Title: PF3D7_1366800 (Phosphatidylserine synthase, putative) in Plasmodium falciparum

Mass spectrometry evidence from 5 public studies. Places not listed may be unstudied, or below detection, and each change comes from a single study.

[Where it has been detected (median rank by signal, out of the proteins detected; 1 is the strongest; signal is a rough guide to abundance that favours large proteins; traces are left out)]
gametocytes: rank 480 of 4300 (1 study)
cultured cells: rank 1100 of 3800 (2 studies, 800 to 1400)
cultured cells (Plasmodium falciparum with Homo sapiens): rank 1400 of 2600 (1 study)
asexual blood stage (Plasmodium falciparum with Homo sapiens): rank 2200 of 5900 (1 study)
stage V gametocytes: rank 1400 of 2300 (1 study)